Title: Proteins of the membrane fraction of Dinoroseobacter shibae outer membrane vesicles (1 to 251 of 1511)

Gram-negative bacteria shed outer membrane vesicles, small spheres of outer membrane that enclose periplasmic contents. Vesicles were collected from the culture supernatant of Dinoroseobacter shibae, a marine photoheterotroph grown on succinate, and purified by filtration, ultracentrifugation and a density gradient. They were then broken by sonication, and the membrane fraction was pelleted.

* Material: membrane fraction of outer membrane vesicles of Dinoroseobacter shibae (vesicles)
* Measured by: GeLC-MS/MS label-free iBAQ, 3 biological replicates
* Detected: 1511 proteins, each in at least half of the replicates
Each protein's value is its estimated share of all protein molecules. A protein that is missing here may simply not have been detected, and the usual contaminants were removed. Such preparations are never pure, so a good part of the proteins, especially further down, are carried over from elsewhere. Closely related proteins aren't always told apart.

gene or accession,description,share (%)
Dshi_2138,LysM domain-containing protein,7.5
Dshi_1112,peptidoglycan-associated lipoprotein[Dinoroseobacter shibae DFL-12 DSM 16493],6.8
Dshi_3361,flagellin[Dinoroseobacter shibae DFL-12 DSM 16493],6.5
tolB,Tol-Pal system protein TolB,4.4
Dshi_1299,OmpW family protein[Dinoroseobacter shibae DFL-12 DSM 16493],2.9
Dshi_1564,Ysc84 actin-binding domain-containing protein,2.6
Dshi_3025,OmpA/MotB domain protein[Dinoroseobacter shibae DFL-12 DSM 16493],2.5
Dshi_1128,OmpA/MotB domain protein[Dinoroseobacter shibae DFL-12 DSM 16493],2.4
Dshi_3376,flagellar P-ring protein FlgI[Dinoroseobacter shibae DFL-12 DSM 16493],1.9
Dshi_2832,Leucine-binding protein domain-containing protein,1.7
Dshi_0924,sporulation domain protein[Dinoroseobacter shibae DFL-12 DSM 16493],1.7
Dshi_1068,Lipoprotein,1.6
Dshi_2780,Lipoprotein,1.6
Dshi_3379,flagellar hook protein FlgE[Dinoroseobacter shibae DFL-12 DSM 16493],1.4
Dshi_1165,pyrrolo-quinoline quinone[Dinoroseobacter shibae DFL-12 DSM 16493],1.3
Dshi_0044,DUF3576 domain-containing protein,1.2
Dshi_1195,TRAP transporter solute receptor[Dinoroseobacter shibae DFL-12 DSM 16493],1.1
Dshi_0056,LPS-assembly lipoprotein,1.1
Dshi_1129,type II and III secretion system protein[Dinoroseobacter shibae DFL-12 DSM 16493],1
Dshi_1351,Lipoprotein,0.93
Dshi_2098,putative outer membrane protein tolC[Dinoroseobacter shibae DFL-12 DSM 16493],0.83
Dshi_0570,ABC-type cobalamin/Fe3+-siderophores transport[Dinoroseobacter shibae DFL-12 DSM 16493],0.83
Dshi_1122,tetratricopeptide region[Dinoroseobacter shibae DFL-12 DSM 16493],0.78
Dshi_1864,putative membrane-bound lytic murein[Dinoroseobacter shibae DFL-12 DSM 16493],0.72
Dshi_2254,putative polysaccharide export protein[Dinoroseobacter shibae DFL-12 DSM 16493],0.7
Dshi_1499,hypothetical protein[Dinoroseobacter shibae DFL-12 DSM 16493],0.68
Dshi_3254,flagellar basal body L-ring protein[Dinoroseobacter shibae DFL-12 DSM 16493],0.68
Dshi_3495,putative SCP-like extracellular protein[Dinoroseobacter shibae DFL-12 DSM 16493],0.66
atpD2,ATP synthase subunit beta 2,0.63
Dshi_1483,Lipoprotein,0.61
Dshi_2021,putative binding protein component of ABC iron[Dinoroseobacter shibae DFL-12 DSM 16493],0.6
Dshi_0808,MltA-interacting MipA family protein[Dinoroseobacter shibae DFL-12 DSM 16493],0.52
atpA2,ATP synthase subunit alpha 2,0.51
Dshi_3872,hemolysin-type calcium-binding repeat protein[Dinoroseobacter shibae DFL-12 DSM 16493],0.51
Dshi_1590,porin[Dinoroseobacter shibae DFL-12 DSM 16493],0.5
Dshi_0068,lipoprotein[Dinoroseobacter shibae DFL-12 DSM 16493],0.47
Dshi_2716,Uncharacterized protein,0.44
Dshi_0563,iron-regulated protein[Dinoroseobacter shibae DFL-12 DSM 16493],0.43
Dshi_3377,flagellar hook-associated protein FlgL[Dinoroseobacter shibae DFL-12 DSM 16493],0.42
Dshi_1449,TonB-dependent receptor[Dinoroseobacter shibae DFL-12 DSM 16493],0.42
Dshi_3496,ErfK/YbiS/YcfS/YnhG family protein[Dinoroseobacter shibae DFL-12 DSM 16493],0.41
Dshi_2772,SCP domain-containing protein,0.39
tuf1,Elongation factor Tu,0.39
Dshi_3055,protein of unknown function DUF214[Dinoroseobacter shibae DFL-12 DSM 16493],0.39
Dshi_4161,MltA-interacting MipA family protein[Dinoroseobacter shibae DFL-12 DSM 16493],0.37
Dshi_1622,putative hemolysin precursor[Dinoroseobacter shibae DFL-12 DSM 16493],0.37
Dshi_2793,Lipoprotein,0.37
Dshi_1443,TRAP transporter solute receptor[Dinoroseobacter shibae DFL-12 DSM 16493],0.36
Dshi_3608,Lipoprotein,0.35
Dshi_1287,protein of unknown function DUF395 YeeE/YedE[Dinoroseobacter shibae DFL-12 DSM 16493],0.34
Dshi_3402,neutral zinc metallopeptidase[Dinoroseobacter shibae DFL-12 DSM 16493],0.34
Dshi_1453,putative sulfonate/nitrate transport system[Dinoroseobacter shibae DFL-12 DSM 16493],0.34
Dshi_1522,putative periplasmic ligand-binding protein[Dinoroseobacter shibae DFL-12 DSM 16493],0.32
groEL,Chaperonin GroEL,0.31
Dshi_0279,Lipoprotein,0.31
Dshi_0360,DUF3035 domain-containing protein,0.31
Dshi_0628,basic organic compound ABC-transporter[Dinoroseobacter shibae DFL-12 DSM 16493],0.29
Dshi_3374,DNA polymerase III subunit beta[Dinoroseobacter shibae DFL-12 DSM 16493],0.27
Dshi_0872,extracellular solute-binding protein family 5[Dinoroseobacter shibae DFL-12 DSM 16493],0.27
Dshi_0022,DUF3011 domain-containing protein,0.27
Dshi_1797,Uncharacterized protein,0.26
Dshi_1646,inosine-5-monophosphate dehydrogenase[Dinoroseobacter shibae DFL-12 DSM 16493],0.25
Dshi_0791,protein of unknown function DUF541[Dinoroseobacter shibae DFL-12 DSM 16493],0.25
Dshi_2763,Hemolysin-type calcium-binding region,0.25
Dshi_2414,conserved hypothetical protein[Dinoroseobacter shibae DFL-12 DSM 16493],0.24
Dshi_3571,chaperone protein dnaK[Dinoroseobacter shibae DFL-12 DSM 16493],0.24
Dshi_3262,Chemotaxis protein,0.23
Dshi_1123,tetratricopeptide TPR_2 repeat protein[Dinoroseobacter shibae DFL-12 DSM 16493],0.23
Dshi_1109,biopolymer transport TolR[Dinoroseobacter shibae DFL-12 DSM 16493],0.23
Dshi_2416,cell division protein[Dinoroseobacter shibae DFL-12 DSM 16493],0.23
Dshi_1679,Lipoprotein,0.22
Dshi_2663,Cytochrome c domain-containing protein,0.22
Dshi_0894,peptidoglycan-binding domain 1 protein[Dinoroseobacter shibae DFL-12 DSM 16493],0.22
Dshi_0318,glutamate/glutamine/aspartate/asparagine ABC[Dinoroseobacter shibae DFL-12 DSM 16493],0.21
Dshi_2673,quinoprotein ethanol dehydrogenase precursor[Dinoroseobacter shibae DFL-12 DSM 16493],0.21
Dshi_1610,Antifreeze glycopeptide polyprotein,0.21
Dshi_1113,Tol-Pal system YbgF[Dinoroseobacter shibae DFL-12 DSM 16493],0.21
Dshi_3263,flagellar basal body-associated protein FliL[Dinoroseobacter shibae DFL-12 DSM 16493],0.21
Dshi_1318,Lipoprotein,0.21
Dshi_2784,Excalibur calcium-binding domain-containing protein,0.2
Dshi_1490,extracellular solute-binding protein family 5[Dinoroseobacter shibae DFL-12 DSM 16493],0.2
Dshi_1881,ATP-dependent transcriptional regulator,0.2
Dshi_3077,Uncharacterized protein,0.2
Dshi_3781,ErfK/YbiS/YcfS/YnhG family protein[Dinoroseobacter shibae DFL-12 DSM 16493],0.19
Dshi_3556,sodium/solute symporter family protein[Dinoroseobacter shibae DFL-12 DSM 16493],0.19
Dshi_3378,flagellar hook-associated protein FlgK[Dinoroseobacter shibae DFL-12 DSM 16493],0.19
Dshi_2941,Biopolymer transporter ExbB,0.19
Dshi_2687,putative pseudoazurin precursor[Dinoroseobacter shibae DFL-12 DSM 16493],0.18
Dshi_0669,D-alanyl-D-alanine carboxypeptidase[Dinoroseobacter shibae DFL-12 DSM 16493],0.18
ndk,Nucleoside diphosphate kinase,0.17
Dshi_3153,TRAP transporter - DctP subunit[Dinoroseobacter shibae DFL-12 DSM 16493],0.17
rplY,Large ribosomal subunit protein bL25,0.17
Dshi_1334,tetratricopeptide TPR_2 repeat protein[Dinoroseobacter shibae DFL-12 DSM 16493],0.17
Dshi_3858,protein of unknown function DUF940 membrane[Dinoroseobacter shibae DFL-12 DSM 16493],0.16
Dshi_2047,ABC-type transport auxiliary lipoprotein component domain-containing protein,0.16
Dshi_3592,Cadherin domain-containing protein,0.16
clpX,ATP-dependent Clp protease ATP-binding subunit ClpX,0.16
Dshi_1397,phospholipase/lecithinase/hemolysin-like[Dinoroseobacter shibae DFL-12 DSM 16493],0.16
Dshi_1953,putative hydrolase[Dinoroseobacter shibae DFL-12 DSM 16493],0.15
Dshi_2290,Uncharacterized protein,0.15
Dshi_3314,Invasion associated locus B family protein,0.15
Dshi_0150,putative lytic transglycosylase catalytic[Dinoroseobacter shibae DFL-12 DSM 16493],0.15
Dshi_2267,Putative Flp pilus-assembly TadG-like N-terminal domain-containing protein,0.15
Dshi_1571,Lipoprotein,0.15
Dshi_2752,TRAP dicarboxylate transporter[Dinoroseobacter shibae DFL-12 DSM 16493],0.14
Dshi_3859,Lipoprotein,0.14
Dshi_0923,serine-type D-Ala-D-Ala carboxypeptidase[Dinoroseobacter shibae DFL-12 DSM 16493],0.14
Dshi_3494,ErfK/YbiS/YcfS/YnhG family protein[Dinoroseobacter shibae DFL-12 DSM 16493],0.14
Dshi_3056,ABC transporter related[Dinoroseobacter shibae DFL-12 DSM 16493],0.13
Dshi_3523,reaction center protein L chain[Dinoroseobacter shibae DFL-12 DSM 16493],0.13
Dshi_3841,NADP(+) dependent glutamate dehydrogenase[Dinoroseobacter shibae DFL-12 DSM 16493],0.13
rplN,Large ribosomal subunit protein uL14,0.13
Dshi_1164,Ancillary SecYEG translocon subunit/Cell division coordinator CpoB TPR domain-containing protein,0.13
Dshi_2343,Uncharacterized protein,0.13
Dshi_1716,Outer membrane protein assembly factor BamE domain-containing protein,0.13
Dshi_1314,Uncharacterized protein,0.13
Dshi_1169,N-acetylmuramoyl-L-alanine amidase[Dinoroseobacter shibae DFL-12 DSM 16493],0.13
Dshi_2623,peptidase M48[Dinoroseobacter shibae DFL-12 DSM 16493],0.13
Dshi_3540,reaction center protein H chain[Dinoroseobacter shibae DFL-12 DSM 16493],0.13
Dshi_3381,POTRA domain-containing protein,0.12
Dshi_1233,"NAD(P) transhydrogenase, alpha subunit[Dinoroseobacter shibae DFL-12 DSM 16493]",0.12
ccmE,Cytochrome c-type biogenesis protein CcmE,0.12
Dshi_1017,TonB-dependent heme/hemoglobin receptor family[Dinoroseobacter shibae DFL-12 DSM 16493],0.12
Dshi_1374,NMT1/THI5 like domain protein[Dinoroseobacter shibae DFL-12 DSM 16493],0.12
Dshi_2671,SsuA/THI5-like domain-containing protein,0.12
Dshi_0059,DNA translocase[Dinoroseobacter shibae DFL-12 DSM 16493],0.12
ctaA,Heme A synthase,0.12
Dshi_1012,methionine adenosyltransferase[Dinoroseobacter shibae DFL-12 DSM 16493],0.11
rplI,Large ribosomal subunit protein bL9,0.11
Dshi_2735,protein hflC[Dinoroseobacter shibae DFL-12 DSM 16493],0.11
Dshi_3278,ubiquinol-cytochrome c reductase[Dinoroseobacter shibae DFL-12 DSM 16493],0.11
Dshi_2014,sn-glycerol-3-phosphate-binding periplasmic[Dinoroseobacter shibae DFL-12 DSM 16493],0.11
Dshi_0217,electron transfer flavoprotein beta subunit[Dinoroseobacter shibae DFL-12 DSM 16493],0.11
Dshi_2259,Uncharacterized protein,0.11
Dshi_1860,preprotein translocase subunit[Dinoroseobacter shibae DFL-12 DSM 16493],0.1
Dshi_0849,5-Nucleotidase domain protein[Dinoroseobacter shibae DFL-12 DSM 16493],0.1
Dshi_2156,fructose-bisphosphate aldolase[Dinoroseobacter shibae DFL-12 DSM 16493],0.1
Dshi_1460,ribosomal protein L21[Dinoroseobacter shibae DFL-12 DSM 16493],0.098
Dshi_2694,putative cytochrome c family protein[Dinoroseobacter shibae DFL-12 DSM 16493],0.097
Dshi_0142,penicillin-binding protein[Dinoroseobacter shibae DFL-12 DSM 16493],0.096
Dshi_1941,NMT1/THI5 family protein[Dinoroseobacter shibae DFL-12 DSM 16493],0.095
Dshi_4165,NMT1/THI5 like domain protein[Dinoroseobacter shibae DFL-12 DSM 16493],0.094
Dshi_2733,protease do precursor[Dinoroseobacter shibae DFL-12 DSM 16493],0.094
Dshi_1533,periplasmic binding protein[Dinoroseobacter shibae DFL-12 DSM 16493],0.094
Dshi_0673,Lipoprotein,0.091
Dshi_1639,Uncharacterized protein,0.091
Dshi_1643,bacterial DNA recombination[Dinoroseobacter shibae DFL-12 DSM 16493],0.09
Dshi_2931,ribose-phosphate pyrophosphokinase[Dinoroseobacter shibae DFL-12 DSM 16493],0.088
Dshi_0627,basic organic compound ABC-transporter[Dinoroseobacter shibae DFL-12 DSM 16493],0.087
Dshi_2806,putative sulfur oxidation protein[Dinoroseobacter shibae DFL-12 DSM 16493],0.086
Dshi_3032,heparinase II/III family protein[Dinoroseobacter shibae DFL-12 DSM 16493],0.086
Dshi_0573,hemin-binding periplasmic protein hmuT[Dinoroseobacter shibae DFL-12 DSM 16493],0.085
Dshi_0140,VacJ family lipoprotein[Dinoroseobacter shibae DFL-12 DSM 16493],0.085
Dshi_1615,Invasion associated locus B family protein,0.083
Dshi_0645,TRAP-type uncharacterized transport system,0.083
Dshi_0979,histidinol dehydrogenase[Dinoroseobacter shibae DFL-12 DSM 16493],0.083
Dshi_0561,ABC-type cobalamin/Fe3+-siderophores transport[Dinoroseobacter shibae DFL-12 DSM 16493],0.082
Dshi_2792,Toxic anion resistance protein,0.081
Dshi_3590,ubiquinone dependent NADH dehydrogenase[Dinoroseobacter shibae DFL-12 DSM 16493],0.081
Dshi_0216,electron transfer flavoprotein alpha subunit[Dinoroseobacter shibae DFL-12 DSM 16493],0.081
Dshi_1508,cell cycle transcriptional regulator ctrA[Dinoroseobacter shibae DFL-12 DSM 16493],0.08
Dshi_3057,MJ0042 family finger-like protein[Dinoroseobacter shibae DFL-12 DSM 16493],0.08
yidC,Membrane protein insertase YidC,0.08
Dshi_3542,PuhC protein[Dinoroseobacter shibae DFL-12 DSM 16493],0.079
Dshi_3385,tetratricopeptide[Dinoroseobacter shibae DFL-12 DSM 16493],0.079
Dshi_3405,thiol:disulfide interchange protein DsbA[Dinoroseobacter shibae DFL-12 DSM 16493],0.079
Dshi_2736,Protein HflK[Dinoroseobacter shibae DFL-12 DSM 16493],0.079
Dshi_3067,acetoacetyl-CoA reductase[Dinoroseobacter shibae DFL-12 DSM 16493],0.078
Dshi_0199,signal peptidase I[Dinoroseobacter shibae DFL-12 DSM 16493],0.078
Dshi_3598,ErfK/YbiS/YcfS/YnhG family protein[Dinoroseobacter shibae DFL-12 DSM 16493],0.078
Dshi_2228,putative aminotransferase[Dinoroseobacter shibae DFL-12 DSM 16493],0.075
Dshi_3309,monofunctional biosynthetic peptidoglycan[Dinoroseobacter shibae DFL-12 DSM 16493],0.074
Dshi_0862,extracellular ligand-binding receptor[Dinoroseobacter shibae DFL-12 DSM 16493],0.074
rpmI,Large ribosomal subunit protein bL35,0.073
Dshi_0909,NMT1/THI5 like domain protein[Dinoroseobacter shibae DFL-12 DSM 16493],0.073
Dshi_3011,ABC transporter related[Dinoroseobacter shibae DFL-12 DSM 16493],0.072
Dshi_2268,TadE-like domain-containing protein,0.071
Dshi_0299,30S ribosomal protein S8[Dinoroseobacter shibae DFL-12 DSM 16493],0.071
Dshi_0309,"DNA-directed RNA polymerase, alpha subunit[Dinoroseobacter shibae DFL-12 DSM 16493]",0.071
Dshi_2269,TadE family protein,0.07
Dshi_1486,BCCT transporter[Dinoroseobacter shibae DFL-12 DSM 16493],0.07
Dshi_0058,outer membrane lipoprotein carrier protein[Dinoroseobacter shibae DFL-12 DSM 16493],0.069
Dshi_2022,Tat pathway signal sequence domain protein,0.069
atpF2,ATP synthase subunit b 2,0.069
Dshi_3111,arylsulfatase precursor[Dinoroseobacter shibae DFL-12 DSM 16493],0.069
Dshi_3525,photosynthetic reaction center cytochrome c[Dinoroseobacter shibae DFL-12 DSM 16493],0.068
Dshi_2273,homoserine dehydrogenase[Dinoroseobacter shibae DFL-12 DSM 16493],0.068
Dshi_2293,secretion protein[Dinoroseobacter shibae DFL-12 DSM 16493],0.068
Dshi_1391,mammalian cell entry related domain protein[Dinoroseobacter shibae DFL-12 DSM 16493],0.067
Dshi_1859,protein-export membrane protein SecD[Dinoroseobacter shibae DFL-12 DSM 16493],0.067
rplD,Large ribosomal subunit protein uL4,0.066
Dshi_0613,band 7 protein[Dinoroseobacter shibae DFL-12 DSM 16493],0.066
pcm,Protein-L-isoaspartate O-methyltransferase,0.065
Dshi_3871,hemolysin-type calcium-binding repeat protein[Dinoroseobacter shibae DFL-12 DSM 16493],0.064
Dshi_1736,putative cell division protein ZapA[Dinoroseobacter shibae DFL-12 DSM 16493],0.063
Dshi_1339,short-chain dehydrogenase/reductase SDR[Dinoroseobacter shibae DFL-12 DSM 16493],0.063
rplP,Large ribosomal subunit protein uL16,0.062
Dshi_3406,ErfK/YbiS/YcfS/YnhG family protein[Dinoroseobacter shibae DFL-12 DSM 16493],0.062
Dshi_1737,Uncharacterized protein,0.062
Dshi_0880,hydratase/decarboxylase[Dinoroseobacter shibae DFL-12 DSM 16493],0.061
Dshi_3418,HemY N-terminal domain-containing protein,0.059
rpoB,DNA-directed RNA polymerase subunit beta,0.059
Dshi_2664,Leucine-binding protein domain-containing protein,0.059
Dshi_3966,Secreted protein,0.058
Dshi_4154,beta-lactamase domain protein[Dinoroseobacter shibae DFL-12 DSM 16493],0.057
Dshi_0803,TRAP dicarboxylate transporter- DctP subunit[Dinoroseobacter shibae DFL-12 DSM 16493],0.057
Dshi_2179,hypothetical protein[Dinoroseobacter shibae DFL-12 DSM 16493],0.056
fusA,Elongation factor G,0.055
Dshi_3408,cytochrome c-type biogenesis protein CycH[Dinoroseobacter shibae DFL-12 DSM 16493],0.055
Dshi_2885,Inner membrane protein,0.055
Dshi_0090,peptidase M23B[Dinoroseobacter shibae DFL-12 DSM 16493],0.053
Dshi_3566,PpiC-type peptidyl-prolyl cis-trans isomerase[Dinoroseobacter shibae DFL-12 DSM 16493],0.053
secB,Protein-export protein SecB,0.052
purC,Phosphoribosylaminoimidazole-succinocarboxamide synthase,0.052
Dshi_1089,TRAP dicarboxylate transporter- DctP subunit[Dinoroseobacter shibae DFL-12 DSM 16493],0.052
Dshi_1795,putative peptidyl-prolyl cis-trans isomerase[Dinoroseobacter shibae DFL-12 DSM 16493],0.052
Dshi_0900,VWFA domain-containing protein,0.051
Dshi_2473,Cell division protein FtsL,0.051
rpsG,Small ribosomal subunit protein uS7,0.05
Dshi_0915,phosphomethylpyrimidine kinase[Dinoroseobacter shibae DFL-12 DSM 16493],0.05
Dshi_0091,carboxyl-terminal protease[Dinoroseobacter shibae DFL-12 DSM 16493],0.05
mdh,Malate dehydrogenase,0.049
ubiG,Ubiquinone biosynthesis O-methyltransferase,0.049
rplC,Large ribosomal subunit protein uL3,0.049
Dshi_3252,flagellar basal-body rod protein FlgG[Dinoroseobacter shibae DFL-12 DSM 16493],0.048
Dshi_0664,cytochrome c oxidase[Dinoroseobacter shibae DFL-12 DSM 16493],0.047
aroA,3-phosphoshikimate 1-carboxyvinyltransferase,0.046
Dshi_0410,Uncharacterized protein,0.046
Dshi_1149,translation initiation factor IF-3[Dinoroseobacter shibae DFL-12 DSM 16493],0.046
Dshi_2067,sulfate transporter[Dinoroseobacter shibae DFL-12 DSM 16493],0.045
Dshi_2000,D-xylose-binding periplasmic protein xylF[Dinoroseobacter shibae DFL-12 DSM 16493],0.045
Dshi_2405,Peptidoglycan binding-like domain-containing protein,0.045
atpF3,ATP synthase subunit b 3,0.045
dapD,"2,3,4,5-tetrahydropyridine-2,6-dicarboxylate N-succinyltransferase",0.044
Dshi_1989,Uncharacterized protein,0.044
rpsE,Small ribosomal subunit protein uS5,0.044
Dshi_3266,flagellar motor switch protein FliN[Dinoroseobacter shibae DFL-12 DSM 16493],0.044
Dshi_1526,phospho-2-dehydro-3-deoxyheptonate aldolase[Dinoroseobacter shibae DFL-12 DSM 16493],0.043
Dshi_1728,arginyl-tRNA synthetase[Dinoroseobacter shibae DFL-12 DSM 16493],0.043
Dshi_2779,BAX inhibitor (BI)-1/YccA family protein,0.043
Dshi_4063,DsbA oxidoreductase[Dinoroseobacter shibae DFL-12 DSM 16493],0.042
purH,Bifunctional purine biosynthesis protein PurH,0.042
clpP,ATP-dependent Clp protease proteolytic subunit,0.042
Dshi_3147,DUF306 domain-containing protein,0.042
Dshi_1727,SPOR domain-containing protein,0.04
Dshi_2971,Aspartyl-trna synthetase,0.039
Dshi_1928,Uncharacterized protein,0.039
Dshi_0065,DUF2125 domain-containing protein,0.039
hisA,1-(5-phosphoribosyl)-5-[(5-phosphoribosylamino)methylideneamino] imidazole-4-carboxamide isomerase,0.039
Dshi_1217,AMP-dependent synthetase and ligase[Dinoroseobacter shibae DFL-12 DSM 16493],0.039
Dshi_3318,D-3-phosphoglycerate dehydrogenase[Dinoroseobacter shibae DFL-12 DSM 16493],0.038

The top of the list consists of lipoproteins and envelope proteins tied to peptidoglycan, including a LysM-domain protein, the Pal lipoprotein with its periplasmic partner TolB and OmpA-family proteins, together with the porin-like OmpW. Flagellin and flagellar hook and ring proteins are also abundant, probably because flagella co-purify with vesicles from the supernatant. ATP synthase subunits are present at lower levels, which points to some inner membrane or cytoplasmic material.